Title: Bacteroides thetaiotaomicron nuoC – NADH-quinone oxidoreductase subunit C/D

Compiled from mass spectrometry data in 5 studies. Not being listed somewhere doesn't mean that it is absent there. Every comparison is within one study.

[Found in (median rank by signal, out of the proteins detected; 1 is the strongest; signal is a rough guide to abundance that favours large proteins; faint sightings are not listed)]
* cultured cells (Bacteroides thetaiotaomicron with Agathobacter rectalis) [#280 of 2000 (1 study)]
* cultured cells [#400 of 1900 (4 studies, 280 to 830)]

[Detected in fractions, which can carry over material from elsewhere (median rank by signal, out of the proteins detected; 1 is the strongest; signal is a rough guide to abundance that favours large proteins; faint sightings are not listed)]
* cultured cells, membranes [#270 of 3200 (1 study)]

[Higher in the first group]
* egg-white protein vs yeast protein as sole carbon source — Bacteroides thetaiotaomicron VPI-5482 cultures in minimal medium — 2.4-fold (n=4)

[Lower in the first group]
* BT1221 (G6PDH) deletion vs wild type — whole cells of Bacteroides thetaiotaomicron VPI-5482 — 1.7-fold (n=6)
* rokA (glucokinase) deletion vs wild type — whole cells of Bacteroides thetaiotaomicron VPI-5482 — 2.1-fold (n=5)
* rokA deletion in ppGpp0 background vs ppGpp0 alone — whole cells of Bacteroides thetaiotaomicron VPI-5482 — 2.9-fold (n=6)